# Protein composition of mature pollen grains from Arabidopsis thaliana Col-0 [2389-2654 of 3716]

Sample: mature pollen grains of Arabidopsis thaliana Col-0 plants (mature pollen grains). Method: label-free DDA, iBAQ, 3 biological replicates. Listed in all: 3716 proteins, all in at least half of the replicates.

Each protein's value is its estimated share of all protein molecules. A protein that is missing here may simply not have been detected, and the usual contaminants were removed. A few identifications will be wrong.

| Rank | Symbol | Protein name | Abundance (ppm) | Detected in |
| --- | --- | --- | --- | --- |
| 2389 | At1g71350 | Eukaryotic translation initiation factor SUI1 family protein | 21 | 3/3 |
| 2390 | VSP2 | Vegetative storage protein 2 | 21 | 3/3 |
| 2391 | COG3 | Conserved oligomeric Golgi complex subunit 3 | 20 | 3/3 |
| 2392 | At1g22970 | At1g22970/F19G10_8 | 20 | 3/3 |
| 2393 | ADS2 | Delta-9 acyl-lipid desaturase 2 | 20 | 3/3 |
| 2394 | At5g47030 | ATP synthase subunit delta', mitochondrial | 20 | 3/3 |
| 2395 | At5g13560 | At5g13560 | 20 | 3/3 |
| 2396 | At5g22020 | At5g22020 | 20 | 3/3 |
| 2397 | VAMP712/VAMP711/VAMP713/… | Vesicle-associated membrane protein 712 | 20 | 2/3 |
| 2398 | ENODL19 | Early nodulin-like protein 19 | 20 | 3/3 |
| 2399 | THAL | Protein THALLO | 20 | 3/3 |
| 2400 | At3g62010 | Metal ion-binding protein | 20 | 3/3 |
| 2401 | BBR | E3 ubiquitin ligase BIG BROTHER-related | 20 | 3/3 |
| 2402 | At3g26720 | Alpha-mannosidase At3g26720 | 20 | 3/3 |
| 2403 | SYP132 | Syntaxin-132 | 20 | 3/3 |
| 2404 | DSK2A | Ubiquitin domain-containing protein DSK2a | 20 | 3/3 |
| 2405 | CML32 | Probable calcium-binding protein CML32 | 20 | 3/3 |
| 2406 | CML42 | Calcium-binding protein CML42 | 20 | 3/3 |
| 2407 | THY-1/THY-2 | Bifunctional dihydrofolate reductase-thymidylate synthase 1 | 20 | 3/3 |
| 2408 | RH8 | DEAD-box ATP-dependent RNA helicase 8 | 20 | 3/3 |
| 2409 | HLP | Large ribosomal subunit protein uL14mz | 20 | 3/3 |
| 2410 | REP | Rab escort protein 1 | 20 | 3/3 |
| 2411 | At1g07840 | AT1G07840 protein | 20 | 3/3 |
| 2412 | PP2AB2 | Serine/threonine protein phosphatase 2A 55 kDa regulatory subunit B beta isoform | 20 | 3/3 |
| 2413 | VPS53 | Vacuolar protein sorting-associated protein 53 A | 20 | 3/3 |
| 2414 | FAP1 | Fatty-acid-binding protein 1 | 20 | 3/3 |
| 2415 | NF-YC11 | At3g12480/MQC3.32 | 20 | 3/3 |
| 2416 | REV1 | DNA repair protein REV1 | 20 | 3/3 |
| 2417 | At1g64760 | Glucan endo-1,3-beta-glucosidase 8 | 20 | 2/3 |
| 2418 | BAG4 | BAG family molecular chaperone regulator 4 | 20 | 3/3 |
| 2419 | OFUT1 | O-fucosyltransferase 1 | 20 | 3/3 |
| 2420 | RRP6L2 | Protein RRP6-like 2 | 20 | 3/3 |
| 2421 | UBP3 | Ubiquitin carboxyl-terminal hydrolase 3 | 19 | 3/3 |
| 2422 | At2g26230 | Uricase | 19 | 3/3 |
| 2423 | ACA10 | Calcium-transporting ATPase 10, plasma membrane-type | 19 | 3/3 |
| 2424 | At5g45590 | Ribosomal protein L35 | 19 | 3/3 |
| 2425 | FREE1 | Protein FREE1 | 19 | 3/3 |
| 2426 | ACX4 | Acyl-coenzyme A oxidase 4, peroxisomal | 19 | 3/3 |
| 2427 | ASE1 | Amidophosphoribosyltransferase 1, chloroplastic | 19 | 3/3 |
| 2428 | UPL3 | E3 ubiquitin-protein ligase UPL3 | 19 | 3/3 |
| 2429 | ECA1 | Calcium-transporting ATPase 1, endoplasmic reticulum-type | 19 | 3/3 |
| 2430 | PAP2 | Probable inactive purple acid phosphatase 2 | 19 | 3/3 |
| 2431 | ISPG | 4-hydroxy-3-methylbut-2-en-1-yl diphosphate synthase (ferredoxin), chloroplastic | 19 | 3/3 |
| 2432 | ITPK1 | Inositol-tetrakisphosphate 1-kinase 1 | 19 | 3/3 |
| 2433 | RPL13AC | Large ribosomal subunit protein uL13x | 19 | 3/3 |
| 2434 | At3g12260 | NADH dehydrogenase [ubiquinone] 1 alpha subcomplex subunit 6 | 19 | 3/3 |
| 2435 | U2B'' | U2 small nuclear ribonucleoprotein B'' | 19 | 3/3 |
| 2436 | SUFE1 | SufE-like protein 1, chloroplastic/mitochondrial | 19 | 3/3 |
| 2437 | FC1 | Ferrochelatase-1, chloroplastic/mitochondrial | 19 | 3/3 |
| 2438 | At5g52580 | TBC1 domain family member 15 | 19 | 3/3 |
| 2439 | RHIP1 | RGS1-HXK1-interacting protein 1 | 19 | 3/3 |
| 2440 | MPK8 | Mitogen-activated protein kinase 8 | 19 | 3/3 |
| 2441 | TFIIS | Transcription elongation factor TFIIS | 19 | 3/3 |
| 2442 | At4g04200 | Signal peptidase complex subunit 2 | 19 | 3/3 |
| 2443 | ACH2 | Acyl-CoA hydrolase 2 | 19 | 3/3 |
| 2444 | PRMT3 | Probable protein arginine N-methyltransferase 3 | 19 | 3/3 |
| 2445 | PCNA | Proliferating cellular nuclear antigen 1 | 19 | 3/3 |
| 2446 | AP5M | AP-5 complex subunit mu | 19 | 3/3 |
| 2447 | SULTR3;5 | Probable sulfate transporter 3.5 | 19 | 3/3 |
| 2448 | ENP1 | Bystin | 19 | 3/3 |
| 2449 | At1g67410 | At1g67410 | 19 | 3/3 |
| 2450 | At3g16200 | DNA-directed RNA polymerase subunit beta | 19 | 3/3 |
| 2451 | ERG | GTP-binding protein ERG | 19 | 3/3 |
| 2452 | INT4 | Inositol transporter 4 | 19 | 3/3 |
| 2453 | TRAPPC3 | Trafficking protein particle complex subunit | 19 | 3/3 |
| 2454 | CP3 | 2-oxoglutarate (2OG) and Fe(II)-dependent oxygenase superfamily protein | 19 | 3/3 |
| 2455 | FPS2 | Farnesyl pyrophosphate synthase 2 | 19 | 3/3 |
| 2456 | RER1B | Protein RER1B | 18 | 3/3 |
| 2457 | 4CLL7 | 4-coumarate--CoA ligase-like 7 | 18 | 3/3 |
| 2458 | At5g64460 | Phosphoglycerate mutase-like protein 1 | 18 | 3/3 |
| 2459 | At3g28700 | Protein arginine methyltransferase NDUFAF7 | 18 | 3/3 |
| 2460 | IAR1 | IAA-alanine resistance protein 1 | 18 | 3/3 |
| 2461 | NUP155 | Nuclear pore complex protein NUP155 | 18 | 3/3 |
| 2462 | F18K10.11 | F18K10.11 protein | 18 | 3/3 |
| 2463 | At4g18905 | Transducin/WD40 repeat-like superfamily protein | 18 | 3/3 |
| 2464 | BIP3 | Heat shock 70 kDa protein BIP3 | 18 | 3/3 |
| 2465 | NMT2 | Phosphoethanolamine N-methyltransferase 2 | 18 | 3/3 |
| 2466 | ZDP | Polynucleotide 3'-phosphatase ZDP | 18 | 3/3 |
| 2467 | UPF1 | Regulator of nonsense transcripts 1 homolog | 18 | 3/3 |
| 2468 | ESP3 | Pre-mRNA-splicing factor ATP-dependent RNA helicase DEAH1 | 18 | 3/3 |
| 2469 | T24C20_20 | AT3G48140 protein | 18 | 3/3 |
| 2470 | CBSDUF2 | DUF21 domain-containing protein At4g14230 | 18 | 3/3 |
| 2471 | F18N11.80 | Transmembrane protein | 18 | 3/3 |
| 2472 | CYS1 | Cysteine proteinase inhibitor 1 | 18 | 3/3 |
| 2473 | At2g02720 | Probable pectate lyase 6 | 18 | 3/3 |
| 2474 | CYP21-4 | Peptidyl-prolyl cis-trans isomerase CYP21-4 | 18 | 3/3 |
| 2475 | PTST2 | Protein PTST homolog 2, chloroplastic | 18 | 3/3 |
| 2476 | AP4M | AP-4 complex subunit mu | 18 | 3/3 |
| 2477 | UKL5 | Uridine kinase-like protein 5 | 18 | 3/3 |
| 2478 | At3g05150 | Sugar transporter ERD6-like 8 | 18 | 3/3 |
| 2479 | OTC | Ornithine transcarbamylase, chloroplastic | 18 | 3/3 |
| 2480 | At2g44640 | Expressed protein | 18 | 3/3 |
| 2481 | LACS5 | Long chain acyl-CoA synthetase 5 | 18 | 3/3 |
| 2482 | HAG3 | Elongator complex protein 3 | 18 | 3/3 |
| 2483 | CTPS3 | CTP synthase | 18 | 3/3 |
| 2484 | At3g26560 | Probable pre-mRNA-splicing factor ATP-dependent RNA helicase DEAH5 | 18 | 3/3 |
| 2485 | EMB3147 | EMBRYO DEFECTIVE 3147 | 18 | 3/3 |
| 2486 | At5g17580 | BTB/POZ domain-containing protein At5g17580 | 18 | 3/3 |
| 2487 | At2g44310 | Calcium-binding EF-hand family protein | 18 | 2/3 |
| 2488 | PICC | Early endosome antigen | 18 | 3/3 |
| 2489 | A0A1P8AQC4 |  | 18 | 3/3 |
| 2490 | At1g20770 | Vacuolar ATPase assembly protein VMA22 | 18 | 3/3 |
| 2491 | AXL1 | NEDD8-activating enzyme E1 regulatory subunit AXL | 18 | 3/3 |
| 2492 | RPL39A | Large ribosomal subunit protein eL39z/eL39x | 18 | 3/3 |
| 2493 | CYP98A8 | Cytochrome P450 98A8 | 18 | 3/3 |
| 2494 | COG2 | Conserved oligomeric Golgi complex subunit 2 | 17 | 3/3 |
| 2495 | BIG2 | Brefeldin A-inhibited guanine nucleotide-exchange protein 2 | 17 | 3/3 |
| 2496 | At1g18270 | Ketose-bisphosphate aldolase class-II family protein | 17 | 3/3 |
| 2497 | TRM10 | tRNA (guanine(9)-N(1))-methyltransferase | 17 | 3/3 |
| 2498 | CSP41A | Chloroplast stem-loop binding protein of 41 kDa a, chloroplastic | 17 | 3/3 |
| 2499 | At2g05160 | Zinc finger CCCH domain-containing protein 18 | 17 | 3/3 |
| 2500 | TOPP2/TOPP5 | Serine/threonine-protein phosphatase PP1 isozyme 2 | 17 | 3/3 |
| 2501 | At1g31730 | AP-4 complex subunit epsilon | 17 | 3/3 |
| 2502 | At1g04430 | Probable methyltransferase PMT8 | 17 | 3/3 |
| 2503 | At1g54620 | Plant invertase/pectin methylesterase inhibitor superfamily protein | 17 | 3/3 |
| 2504 | At5g63260 | Zinc finger CCCH domain-containing protein 67 | 17 | 3/3 |
| 2505 | AT12CYS-1 | CHCH domain protein | 17 | 3/3 |
| 2506 | WDR5A | COMPASS-like H3K4 histone methylase component WDR5A | 17 | 3/3 |
| 2507 | PP2A1 | Serine/threonine-protein phosphatase PP2A-1 catalytic subunit | 17 | 3/3 |
| 2508 | NOC3 | Nucleolar complex-associated protein 3 | 17 | 3/3 |
| 2509 | At3g60450 | Phosphoglycerate mutase family protein | 17 | 3/3 |
| 2510 | At1g16560 | Post-GPI attachment to proteins factor 3 | 17 | 3/3 |
| 2511 | NUP205 | Nuclear pore complex protein NUP205 | 17 | 3/3 |
| 2512 | SMEK1 | Binding protein | 17 | 3/3 |
| 2513 | CRWN1 | Protein CROWDED NUCLEI 1 | 17 | 3/3 |
| 2514 | At2g04940 | Phospholipid scramblase | 17 | 3/3 |
| 2515 | PPAN | Peter Pan-like protein | 17 | 3/3 |
| 2516 | MGH6.2 | Ribosomal protein S5/Elongation factor G/III/V family protein | 17 | 3/3 |
| 2517 | PXG4 | Probable peroxygenase 4 | 17 | 3/3 |
| 2518 | At4g28200 | At4g28200 | 17 | 3/3 |
| 2519 | YKT61 | VAMP-like protein YKT61 | 17 | 3/3 |
| 2520 | BETAA-AD | Beta-adaptin-like protein A | 17 | 3/3 |
| 2521 | At3g16230 | Eukaryotic LigT | 17 | 3/3 |
| 2522 | At2g43110 | At2g43110 | 17 | 3/3 |
| 2523 | F28O9.190 | AT3G57340 protein | 17 | 3/3 |
| 2524 | TMN4 | Transmembrane 9 superfamily member 4 | 17 | 3/3 |
| 2525 | F17A17.6 | thiohydroximate-O-sulfate sulfate/sulfur-lyase (nitrile-forming) | 17 | 3/3 |
| 2526 | PGMP | Phosphoglucomutase, chloroplastic | 17 | 3/3 |
| 2527 | SEC221 | 25.3 kDa vesicle transport protein SEC22-1 | 17 | 3/3 |
| 2528 | BT1 | Adenine nucleotide transporter BT1, chloroplastic/mitochondrial | 17 | 3/3 |
| 2529 | NKS1 | Ubiquitin-associated protein (DUF1068) | 17 | 3/3 |
| 2530 | At4g31350 | At4g31350 | 17 | 3/3 |
| 2531 | At4g38890 | tRNA-dihydrouridine(47) synthase [NAD(P)(+)]-like | 16 | 3/3 |
| 2532 | At5g03370 | acylphosphatase | 16 | 2/3 |
| 2533 | IMPDH | Inosine-5'-monophosphate dehydrogenase 1 | 16 | 3/3 |
| 2534 | HXK2 | Hexokinase-2 | 16 | 3/3 |
| 2535 | RHON1 | Rho-N domain-containing protein 1, chloroplastic | 16 | 3/3 |
| 2536 | IMP1B | Mitochondrial ATP-independent inner membrane protease subunit 2 | 16 | 3/3 |
| 2537 | At4g05310 | Ubiquitin-like superfamily protein | 16 | 3/3 |
| 2538 | GRF6 | 14-3-3-like protein G-BOX factor 14 lambda | 16 | 3/3 |
| 2539 | DPE2 | 4-alpha-glucanotransferase DPE2 | 16 | 3/3 |
| 2540 | At1g27530 | Ubiquitin-fold modifier-conjugating enzyme 1 | 16 | 3/3 |
| 2541 | T1B9.16 | GPI transamidase component PIG-S-like protein | 16 | 3/3 |
| 2542 | At1g28305 | S-protein homolog | 16 | 3/3 |
| 2543 | PEX11A | Peroxisomal membrane protein 11A | 16 | 3/3 |
| 2544 | ACLB-2 | ATP-citrate synthase beta chain protein 2 | 16 | 3/3 |
| 2545 | OEP163 | Outer envelope pore protein 16-3, chloroplastic/mitochondrial | 16 | 3/3 |
| 2546 | COG6 | Conserved oligomeric Golgi complex subunit 6 | 16 | 3/3 |
| 2547 | PLDALPHA1 | Phospholipase D alpha 1 | 16 | 3/3 |
| 2548 | PK3 | non-specific serine/threonine protein kinase | 16 | 3/3 |
| 2549 | At5g13600 | Putative BTB/POZ domain-containing protein At5g13600 | 16 | 3/3 |
| 2550 | UVR8 | Ultraviolet-B receptor UVR8 | 16 | 3/3 |
| 2551 | RE | Protein RETICULATA, chloroplastic | 16 | 3/3 |
| 2552 | At2g41040 | Uncharacterized methyltransferase At2g41040, chloroplastic | 16 | 3/3 |
| 2553 | At1g30300 | At1g30300 | 16 | 3/3 |
| 2554 | TRM6 | tRNA (adenine(58)-N(1))-methyltransferase non-catalytic subunit TRM6 | 16 | 3/3 |
| 2555 | PSD3 | Phosphatidylserine decarboxylase proenzyme 3 | 16 | 3/3 |
| 2556 | PDPK2 | 3-phosphoinositide-dependent protein kinase 2 | 16 | 3/3 |
| 2557 | HVA22K | HVA22-like protein k | 16 | 3/3 |
| 2558 | P4H4 | Probable prolyl 4-hydroxylase 4 | 16 | 3/3 |
| 2559 | SWIB6 | Expressed protein | 16 | 3/3 |
| 2560 | At5g25950 | AslB, putative (DUF239) | 16 | 3/3 |
| 2561 | CYP59 | Peptidyl-prolyl cis-trans isomerase CYP59 | 16 | 3/3 |
| 2562 | STIPL1 | Septin and tuftelin-interacting protein 1 homolog 1 | 16 | 3/3 |
| 2563 | RPL10AB | Large ribosomal subunit protein uL1y | 16 | 2/3 |
| 2564 | HISN1B | ATP phosphoribosyltransferase 2, chloroplastic | 16 | 3/3 |
| 2565 | At2g25890 | Oleosin | 16 | 3/3 |
| 2566 | VHA-a3 | V-type proton ATPase subunit a3 | 16 | 3/3 |
| 2567 | RH16 | DEAD-box ATP-dependent RNA helicase 16 | 16 | 3/3 |
| 2568 | RBG6 | Small ribosomal subunit protein mS86 | 16 | 3/3 |
| 2569 | EXO70C2 | Exocyst complex component EXO70C2 | 16 | 3/3 |
| 2570 | RBCS-1B | Ribulose bisphosphate carboxylase small subunit 1B, chloroplastic | 16 | 3/3 |
| 2571 | RABG3A | Ras-related protein RABG3a | 16 | 3/3 |
| 2572 | GLX2-2 | Hydroxyacylglutathione hydrolase cytoplasmic | 16 | 3/3 |
| 2573 | At3g20790 | NAD(P)-binding Rossmann-fold superfamily protein | 16 | 3/3 |
| 2574 | At5g11910 | Alpha/beta-Hydrolases superfamily protein | 16 | 3/3 |
| 2575 | PPC4 | Phosphoenolpyruvate carboxylase 4 | 16 | 3/3 |
| 2576 | AGM1 | Arabinogalactan O-methyltransferase 1 | 16 | 3/3 |
| 2577 | ELP1 | Elongator complex protein 1 | 16 | 3/3 |
| 2578 | At4g12590 | ER membrane protein complex subunit 3 | 15 | 3/3 |
| 2579 | ARGAH1 | Arginase 1, mitochondrial | 15 | 3/3 |
| 2580 | ELP2 | Elongator complex protein 2 | 15 | 3/3 |
| 2581 | KLCR1 | Protein KINESIN LIGHT CHAIN-RELATED 1 | 15 | 3/3 |
| 2582 | ATSEC62 | Translocation protein SEC62 | 15 | 3/3 |
| 2583 | ATJ15 | Chaperone protein dnaJ 15 | 15 | 3/3 |
| 2584 | BPA1 | Binding partner of ACD11 1 | 15 | 3/3 |
| 2585 | At4g11160 | Translation initiation factor IF-2, mitochondrial | 15 | 3/3 |
| 2586 | ALKBH10B | RNA demethylase ALKBH10B | 15 | 3/3 |
| 2587 | LSG1-2 | GTPase LSG1-2 | 15 | 3/3 |
| 2588 | FTSH10 | ATP-dependent zinc metalloprotease FTSH 10, mitochondrial | 15 | 3/3 |
| 2589 | F3C22_60 | At3g52660 | 15 | 3/3 |
| 2590 | At5g08570 | Pyruvate kinase | 15 | 3/3 |
| 2591 | RFC3 | Replication factor C subunit 3 | 15 | 3/3 |
| 2592 | POLD1 | DNA polymerase delta catalytic subunit | 15 | 3/3 |
| 2593 | TKPR2 | Tetraketide alpha-pyrone reductase 2 | 15 | 2/3 |
| 2594 | DCP2 | mRNA-decapping enzyme subunit 2 | 15 | 3/3 |
| 2595 | LRS1 | AT3g05090/T12H1_5 | 15 | 3/3 |
| 2596 | PHIP1 | Phragmoplastin interacting protein 1 | 15 | 3/3 |
| 2597 | CMAL | AT5g10910/T30N20_180 | 15 | 2/3 |
| 2598 | SNX1 | Sorting nexin 1 | 15 | 3/3 |
| 2599 | gpmA2 | 2,3-bisphosphoglycerate-dependent phosphoglycerate mutase 2 | 15 | 3/3 |
| 2600 | CALS5 | Callose synthase 5 | 15 | 3/3 |
| 2601 | At4g01990 | Pentatricopeptide repeat-containing protein At4g01990, mitochondrial | 15 | 3/3 |
| 2602 | ATR1 | NADPH--cytochrome P450 reductase 1 | 15 | 3/3 |
| 2603 | At5g19860 | At5g19860 | 15 | 2/3 |
| 2604 | HSCB | Iron-sulfur cluster co-chaperone protein HscB homolog | 15 | 3/3 |
| 2605 | ATL30 | RING-H2 finger protein ATL30 | 15 | 2/3 |
| 2606 | OASC | Cysteine synthase, mitochondrial | 15 | 3/3 |
| 2607 | PFP | PHD finger protein-like protein | 15 | 3/3 |
| 2608 | PAS1 | Peptidyl-prolyl cis-trans isomerase PASTICCINO1 | 15 | 3/3 |
| 2609 | At1g09520 | At1g09520/F14J9_18 | 15 | 3/3 |
| 2610 | DPMS1 | Dolichol-phosphate mannosyltransferase subunit 1 | 14 | 2/3 |
| 2611 | VPS51 | Vacuolar protein sorting-associated protein 51 homolog | 14 | 3/3 |
| 2612 | TPR1 | AT4G30480 protein | 14 | 3/3 |
| 2613 | GER1 | GDP-L-fucose synthase 1 | 14 | 3/3 |
| 2614 | At5g27410 | Branched-chain-amino-acid aminotransferase-like protein 2 | 14 | 3/3 |
| 2615 | ARID3 | AT-rich interactive domain-containing protein 3 | 14 | 3/3 |
| 2616 | OM64 | Outer envelope protein 64, mitochondrial | 14 | 3/3 |
| 2617 | At1g30710 | Berberine bridge enzyme-like 9 | 14 | 3/3 |
| 2618 | At2g05830 | Methylthioribose-1-phosphate isomerase | 14 | 3/3 |
| 2619 | At3g03920 | Putative H/ACA ribonucleoprotein complex subunit 1-like protein 1 | 14 | 3/3 |
| 2620 | At2g23900 | Glycoside hydrolase family 28 protein/polygalacturonase family protein | 14 | 3/3 |
| 2621 | GPP2 | (DL)-glycerol-3-phosphatase 2 | 14 | 3/3 |
| 2622 | MXI22.1 | AT5g50310/MXI22_1 | 14 | 3/3 |
| 2623 | AGD5 | ADP-ribosylation factor GTPase-activating protein AGD5 | 14 | 3/3 |
| 2624 | FQR1 | NAD(P)H dehydrogenase (quinone) FQR1 | 14 | 2/3 |
| 2625 | AP22.66 | AT4g36960/C7A10_400 | 14 | 3/3 |
| 2626 | SKU5 | Monocopper oxidase-like protein SKU5 | 14 | 3/3 |
| 2627 | P4H3 | Probable prolyl 4-hydroxylase 3 | 14 | 3/3 |
| 2628 | SYP125 | Syntaxin-125 | 14 | 2/3 |
| 2629 | PP2AB1 | Serine/threonine protein phosphatase 2A 55 kDa regulatory subunit B alpha isoform | 14 | 3/3 |
| 2630 | LUH | Transcriptional corepressor LEUNIG_HOMOLOG | 14 | 3/3 |
| 2631 | At4g40020 | Myosin heavy chain-related protein | 14 | 3/3 |
| 2632 | At5g53850 | Probable bifunctional methylthioribulose-1-phosphate dehydratase/enolase-phosphatase E1 | 14 | 3/3 |
| 2633 | GTS1 | WD repeat-containing protein GTS1 | 14 | 3/3 |
| 2634 | NADK3 | NADH kinase | 14 | 3/3 |
| 2635 | GWD1 | Alpha-glucan water dikinase 1, chloroplastic | 14 | 3/3 |
| 2636 | GAMMA-ADR | AP-1 complex subunit gamma-1 | 14 | 3/3 |
| 2637 | SPP | Stromal processing peptidase, chloroplastic | 14 | 3/3 |
| 2638 | ATG4A | Cysteine protease ATG4a | 14 | 3/3 |
| 2639 | ARF17 | Auxin response factor 17 | 14 | 3/3 |
| 2640 | MTACP2 | Acyl carrier protein 2, mitochondrial | 14 | 3/3 |
| 2641 | EMB2799 | NAD(P)-binding Rossmann-fold superfamily protein | 14 | 2/3 |
| 2642 | MNF13.22 | AT5g40660/MNF13_180 | 14 | 3/3 |
| 2643 | ABCE1 | ABC transporter E family member 1 | 14 | 3/3 |
| 2644 | ETFA | Electron transfer flavoprotein subunit alpha, mitochondrial | 14 | 3/3 |
| 2645 | At3g03460 | Mediator of RNA polymerase II transcription subunit-like protein | 14 | 3/3 |
| 2646 | GPAT4 | Glycerol-3-phosphate 2-O-acyltransferase 4 | 14 | 3/3 |
| 2647 | At4g18465 | Probable pre-mRNA-splicing factor ATP-dependent RNA helicase DEAH9 | 14 | 3/3 |
| 2648 | AATP2 | ADP,ATP carrier protein 2, chloroplastic | 14 | 3/3 |
| 2649 | VPS54 | Vacuolar protein sorting-associated protein 54, chloroplastic | 14 | 3/3 |
| 2650 | TYRAAT2 | Arogenate dehydrogenase 2, chloroplastic | 14 | 3/3 |
| 2651 | SF1 | Splicing factor-like protein 1 | 14 | 3/3 |
| 2652 | F27H5_130 | Palmitoyl-protein thioesterase 1 | 14 | 3/3 |
| 2653 | NOB1 | RNA-binding NOB1-like protein | 13 | 3/3 |
| 2654 | RPL16 | Large ribosomal subunit protein uL16m | 13 | 3/3 |